Danio rerio tnnt2d Troponin T2d, cardiac

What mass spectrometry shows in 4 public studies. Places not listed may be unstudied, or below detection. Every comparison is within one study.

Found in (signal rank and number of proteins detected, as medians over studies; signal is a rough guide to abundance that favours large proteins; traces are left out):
- larval trunk — rank 130 of 5700 (1 study)
- larva — rank 580 of 3700 (2 studies, 380 to 780)
- embryo — rank 1100 of 1500 (1 study)